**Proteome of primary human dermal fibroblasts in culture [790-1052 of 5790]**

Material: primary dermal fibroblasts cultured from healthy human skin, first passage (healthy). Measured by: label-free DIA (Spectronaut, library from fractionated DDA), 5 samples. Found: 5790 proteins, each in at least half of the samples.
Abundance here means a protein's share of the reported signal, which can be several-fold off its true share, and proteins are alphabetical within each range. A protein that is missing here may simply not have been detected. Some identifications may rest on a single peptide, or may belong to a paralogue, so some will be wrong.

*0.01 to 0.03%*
symbol	protein
ACTR1B	Beta-centractin
AHSA1	Activator of 90 kDa heat shock protein ATPase homolog 1
AIMP2	Aminoacyl tRNA synthase complex-interacting multifunctional protein 2
AK5	Adenylate kinase isoenzyme 5
ALDH9A1	4-trimethylaminobutyraldehyde dehydrogenase
AMOTL2	Angiomotin-like protein 2
ANXA4	Annexin A4
AP2A2	AP-2 complex subunit alpha-2
AP2B1	AP-2 complex subunit beta
AP2M1	AP-2 complex subunit mu
APMAP	Adipocyte plasma membrane-associated protein
ARF1	ADP-ribosylation factor 1
ARF6	ADP-ribosylation factor 6
ARFGAP1	ADP-ribosylation factor GTPase-activating protein 1
ARHGEF1	Rho guanine nucleotide exchange factor 1
ARID2	AT-rich interactive domain-containing protein 2
ARPC5	Actin-related protein 2/3 complex subunit 5
ASS1	Argininosuccinate synthase
ATOX1	Copper transport protein ATOX1
ATP1A1	Sodium/potassium-transporting ATPase subunit alpha-1
ATP1B3	Sodium/potassium-transporting ATPase subunit beta-3
ATP5F1C	ATP synthase F(1) complex subunit gamma, mitochondrial
ATP5ME	ATP synthase F(0) complex subunit e, mitochondrial
ATP6V1F	V-type proton ATPase subunit F
BAG2	BAG family molecular chaperone regulator 2
BAG3	BAG family molecular chaperone regulator 3
BANF1	Barrier-to-autointegration factor
BRK1	Protein BRICK1
BTF3	Transcription factor BTF3
C11orf68	UPF0696 protein C11orf68
C4B	Complement C4-B
CAMK2D	Calcium/calmodulin-dependent protein kinase type II subunit delta
CAP1	Adenylyl cyclase-associated protein 1
CAPZA1	F-actin-capping protein subunit alpha-1
CARM1	Histone-arginine methyltransferase CARM1
CARS1	Cysteine--tRNA ligase, cytoplasmic
CCAR2	Cell cycle and apoptosis regulator protein 2
CD151	CD151 antigen
CISD2	CDGSH iron-sulfur domain-containing protein 2
CLIC5	Chloride intracellular channel protein 5
CNDP2	Cytosolic non-specific dipeptidase
CNN1	Calponin-1
CNPY2	Protein canopy homolog 2
COA6	
COLGALT1	Procollagen galactosyltransferase 1
COPB1	Coatomer subunit beta
COPE	Coatomer subunit epsilon
COPZ1	Coatomer subunit zeta-1
CORO1C	Coronin-1C
CPOX	Oxygen-dependent coproporphyrinogen-III oxidase, mitochondrial
CPPED1	Serine/threonine-protein phosphatase CPPED1
CRIP1	Cysteine-rich protein 1
CROCC	Rootletin
CRYZ	Quinone oxidoreductase
CSPG4	Chondroitin sulfate proteoglycan 4
CSRP1	Cysteine and glycine-rich protein 1
CSTF3	Cleavage stimulation factor subunit 3
CTBP1	C-terminal-binding protein 1
CTNNBL1	Beta-catenin-like protein 1
CTPS1	CTP synthase 1
CTSA	Lysosomal protective protein
CYC1	Cytochrome c1, heme protein, mitochondrial
DAZAP1	DAZ-associated protein 1
DCTN6	Dynactin subunit 6
DDX6	Probable ATP-dependent RNA helicase DDX6
DHX9	ATP-dependent RNA helicase A
DNM1L	Dynamin-1-like protein
DNM2	Dynamin-2
DPM1	Dolichol-phosphate mannosyltransferase subunit 1
DTYMK	Thymidylate kinase
DUT	Deoxyuridine 5'-triphosphate nucleotidohydrolase, mitochondrial
ECI2	Enoyl-CoA delta isomerase 2
EDF1	Endothelial differentiation-related factor 1
EHD4	EH domain-containing protein 4
EIF2S3	Eukaryotic translation initiation factor 2 subunit 3
EIF3B	Eukaryotic translation initiation factor 3 subunit B
EIF4B	Eukaryotic translation initiation factor 4B
EIF4EBP1	Eukaryotic translation initiation factor 4E-binding protein 1
EIF4G1	Eukaryotic translation initiation factor 4 gamma 1
EIF4H	Eukaryotic translation initiation factor 4H
EIF5	Eukaryotic translation initiation factor 5
ELAVL1	ELAV-like protein 1
EMD	Emerin
ENG	Endoglin
ERLIN1	Erlin-1
ERLIN2	Erlin-2
EWSR1	RNA-binding protein EWS
EZR	Ezrin
FAM3C	Protein FAM3C
FAM50A	Protein FAM50A
FARSB	Phenylalanine--tRNA ligase beta subunit
FBL	rRNA 2'-O-methyltransferase fibrillarin
FDPS	Farnesyl pyrophosphate synthase
FERMT2	Fermitin family homolog 2
GFPT2	Glutamine--fructose-6-phosphate aminotransferase [isomerizing] 2
GMFB	Glia maturation factor beta
GMPPA	Mannose-1-phosphate guanylyltransferase regulatory subunit alpha
GNG12	Guanine nucleotide-binding protein G(I)/G(S)/G(O) subunit gamma-12
GPX1	Glutathione peroxidase 1
GRWD1	Glutamate-rich WD repeat-containing protein 1
HADH	Hydroxyacyl-coenzyme A dehydrogenase, mitochondrial
HERC4	Probable E3 ubiquitin-protein ligase HERC4
HINT1	Adenosine 5'-monophosphoramidase HINT1
HK1	Hexokinase-1
HNRNPA0	Heterogeneous nuclear ribonucleoprotein A0
HNRNPH2	Heterogeneous nuclear ribonucleoprotein H2
HNRNPR	Heterogeneous nuclear ribonucleoprotein R
HNRNPUL1	Heterogeneous nuclear ribonucleoprotein U-like protein 1
HNRNPUL2	Heterogeneous nuclear ribonucleoprotein U-like protein 2
HP1BP3	Heterochromatin protein 1-binding protein 3
HPCAL1	Hippocalcin-like protein 1
HPRT1	Hypoxanthine-guanine phosphoribosyltransferase
HSPA1L	Heat shock 70 kDa protein 1-like
HSPA2	Heat shock-related 70 kDa protein 2
IDH2	Isocitrate dehydrogenase [NADP], mitochondrial
IER3IP1	Immediate early response 3-interacting protein 1
IPO9	Importin-9
ITIH3	Inter-alpha-trypsin inhibitor heavy chain H3
JPT1	Jupiter microtubule associated homolog 1
KIF3C	Kinesin-like protein KIF3C
KPNA4	Importin subunit alpha-3
KPNA6	Importin subunit alpha-7
LAMTOR5	Ragulator complex protein LAMTOR5
LIMS1	LIM and senescent cell antigen-like-containing domain protein 1
LOX	Protein-lysine 6-oxidase
LSM12	Protein LSM12
LSM4	U6 snRNA-associated Sm-like protein LSm4
LTF	Lactotransferrin
MARCKS	Myristoylated alanine-rich C-kinase substrate
MAT2B	Methionine adenosyltransferase 2 subunit beta
MGST3	Glutathione S-transferase 3, mitochondrial
MICOS13	MICOS complex subunit MIC13
MLH3	DNA mismatch repair protein Mlh3
MPDU1	Mannose-P-dolichol utilization defect 1 protein
MRPL17	Large ribosomal subunit protein bL17m
MTAP	S-methyl-5'-thioadenosine phosphorylase
MTERF1	Mitochondrial transcription termination factor 1
MTX2	Metaxin-2
MYG1	MYG1 exonuclease
MYO1B	Unconventional myosin-Ib
MYOF	Myoferlin
NCCRP1	F-box only protein 50
NDUFA4	Cytochrome c oxidase subunit NDUFA4
NDUFA8	NADH dehydrogenase [ubiquinone] 1 alpha subcomplex subunit 8
NDUFS1	NADH-ubiquinone oxidoreductase 75 kDa subunit, mitochondrial
NDUFS7	NADH dehydrogenase [ubiquinone] iron-sulfur protein 7, mitochondrial
NGDN	Neuroguidin
NKTR	NK-tumor recognition protein
NME1	Nucleoside diphosphate kinase A
NOP58	Nucleolar protein 58
NPM3	Nucleoplasmin-3
NSFL1C	NSFL1 cofactor p47
NUCB2	Nucleobindin-2
OCC1	Overexpressed in colon carcinoma 1 protein
OTUB1	Ubiquitin thioesterase OTUB1
PABPC4	Polyadenylate-binding protein 4
PAFAH1B3	Platelet-activating factor acetylhydrolase IB subunit alpha1
PALM2AKAP2	PALM2-AKAP2 fusion protein
PARVA	Alpha-parvin
PBDC1	Protein PBDC1
PCMT1	Protein-L-isoaspartate(D-aspartate) O-methyltransferase
PCOLCE	Procollagen C-endopeptidase enhancer 1
PDCD5	Programmed cell death protein 5
PDHB	Pyruvate dehydrogenase E1 component subunit beta, mitochondrial
PDLIM2	PDZ and LIM domain protein 2
PDZRN3	E3 ubiquitin-protein ligase PDZRN3
PEA15	Astrocytic phosphoprotein PEA-15
PEBP1	Phosphatidylethanolamine-binding protein 1
PEPD	Xaa-Pro dipeptidase
PFAS	Phosphoribosylformylglycinamidine synthase
PFDN4	Prefoldin subunit 4
PFDN5	Prefoldin subunit 5
PFDN6	Prefoldin subunit 6
PFN2	Profilin-2
PGP	Glycerol-3-phosphate phosphatase
PHB2	Prohibitin-2
PHF5A	PHD finger-like domain-containing protein 5A
PHPT1	14 kDa phosphohistidine phosphatase
PLOD1	Procollagen-lysine,2-oxoglutarate 5-dioxygenase 1
PLOD2	Procollagen-lysine,2-oxoglutarate 5-dioxygenase 2
PML	Protein PML
PPIF	Peptidyl-prolyl cis-trans isomerase F, mitochondrial
PPP1R7	Protein phosphatase 1 regulatory subunit 7
PPP2CA	Serine/threonine-protein phosphatase 2A catalytic subunit alpha isoform
PPP2R5C	Serine/threonine-protein phosphatase 2A 56 kDa regulatory subunit gamma isoform
PREX1	Phosphatidylinositol 3,4,5-trisphosphate-dependent Rac exchanger 1 protein
PRKDC	DNA-dependent protein kinase catalytic subunit
PRMT1	Protein arginine N-methyltransferase 1
PRPF19	Pre-mRNA-processing factor 19
PSMA3	Proteasome subunit alpha type-3
PSMB6	Proteasome subunit beta type-6
PSMC3	26S proteasome regulatory subunit 6A
PSMC4	26S proteasome regulatory subunit 6B
PSMC5	26S proteasome regulatory subunit 8
PSMD3	26S proteasome non-ATPase regulatory subunit 3
PSMD4	26S proteasome non-ATPase regulatory subunit 4
PSMD5	26S proteasome non-ATPase regulatory subunit 5
PXN	Paxillin
QARS1	Glutamine--tRNA ligase
RAB2A	Ras-related protein Rab-2A
RAP1B	Ras-related protein Rap-1b
RBM8A	RNA-binding protein 8A
RNPEP	Aminopeptidase B
RNPS1	RNA-binding protein with serine-rich domain 1
RPL37A	Large ribosomal subunit protein eL43
RPS15	Small ribosomal subunit protein uS19
RPS21	Small ribosomal subunit protein eS21
RRBP1	Ribosome-binding protein 1
RSL1D1	Ribosomal L1 domain-containing protein 1
RSU1	Ras suppressor protein 1
RTN3	Reticulon-3
RUVBL2	RuvB-like 2
SCRN1	Secernin-1
SEC23A	Protein transport protein Sec23A
SFXN1	Sideroflexin-1
SLC25A24	Mitochondrial adenyl nucleotide antiporter SLC25A24
SLIRP	SRA stem-loop-interacting RNA-binding protein, mitochondrial
SNRPC	U1 small nuclear ribonucleoprotein C
SNRPD1	Small nuclear ribonucleoprotein Sm D1
SNU13	NHP2-like protein 1
SOD2	Superoxide dismutase [Mn], mitochondrial
SPTBN1	Spectrin beta chain, non-erythrocytic 1
SRI	Sorcin
SRP19	Signal recognition particle 19 kDa protein
SRSF11	Serine/arginine-rich splicing factor 11
SRSF5	Serine/arginine-rich splicing factor 5
SRSF9	Serine/arginine-rich splicing factor 9
STAT1	Signal transducer and activator of transcription 1-alpha/beta
STIP1	Stress-induced-phosphoprotein 1
STK3	Serine/threonine-protein kinase 3
STT3B	Dolichyl-diphosphooligosaccharide--protein glycosyltransferase subunit STT3B
STUB1	E3 ubiquitin-protein ligase CHIP
STX12	Syntaxin-12
SUPT16H	FACT complex subunit SPT16
TARDBP	TAR DNA-binding protein 43
TAX1BP3	Tax1-binding protein 3
TFG	Protein TFG
TIMM13	Mitochondrial import inner membrane translocase subunit Tim13
TIMP1	Metalloproteinase inhibitor 1
TM9SF2	Transmembrane 9 superfamily member 2
TMED9	Transmembrane emp24 domain-containing protein 9
TMEM119	Transmembrane protein 119
TMEM205	Transmembrane protein 205
TMX2	Thioredoxin-related transmembrane protein 2
TNC	Tenascin
TOMM70	Mitochondrial import receptor subunit TOM70
TPBG	Trophoblast glycoprotein
TPP1	Tripeptidyl-peptidase 1
TRIM23	E3 ubiquitin-protein ligase TRIM23
TXNRD2	Thioredoxin reductase 2, mitochondrial
U2AF2	Splicing factor U2AF 65 kDa subunit
UAP1L1	UDP-N-acetylhexosamine pyrophosphorylase-like protein 1
UBA52	Ubiquitin-ribosomal protein eL40 fusion protein
UBE2A	Ubiquitin-conjugating enzyme E2 A
UBE2V2	Ubiquitin-conjugating enzyme E2 variant 2
UBXN1	UBX domain-containing protein 1
UGGT1	UDP-glucose:glycoprotein glucosyltransferase 1
UQCRC2	Cytochrome b-c1 complex subunit 2, mitochondrial
USO1	General vesicular transport factor p115
USP14	Ubiquitin carboxyl-terminal hydrolase 14
VKORC1	Vitamin K epoxide reductase complex subunit 1
YBX1	Y-box-binding protein 1
YWHAB	14-3-3 protein beta/alpha